== ywsB (Cell wall-binding protein YwsB) in Bacillus subtilis ==

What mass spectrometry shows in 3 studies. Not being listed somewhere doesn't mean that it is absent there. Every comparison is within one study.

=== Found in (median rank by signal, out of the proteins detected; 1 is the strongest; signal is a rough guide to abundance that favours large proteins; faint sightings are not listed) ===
- cultured cells: rank 480 of 1600 (3 studies, 380 to 1100)

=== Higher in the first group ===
- Bacillus subtilis PY79 cells with stop codons in rsbRA and rsbS and deletion of other stressosome components | 3% ethanol (60 min) vs untreated, in rsbRA/rsbS stop-codon strain | 1.8× (n=3)
- Bacillus subtilis PY79 cells with stop codons in rsbRA and rsbS and deletion of other stressosome components vs Bacillus subtilis PY79 wild-type cells | rsbRA and rsbS stop codons with other stressosome component deletions vs wild type, untreated | 3.3× (n=3)
- Bacillus subtilis cultures grown in LB medium at 37 °C | 60 min at 54 °C vs before heat shock, ymcA deletion | 4.8× (n=3)
- Bacillus subtilis 168 cells grown in LB | transition phase vs late exponential phase, ymcA deletion | 1.6× (n=4)
- Bacillus subtilis 168 cells grown in LB | ymcA deletion vs wild type, late exponential phase | 1.8× (n=4)

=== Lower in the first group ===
- Bacillus subtilis PY79 cells with clean deletion of rsbRA-rsbS and all other stressosome components vs Bacillus subtilis PY79 wild-type cells | stressosome component deletion vs wild type, untreated | 2.2× (n=3)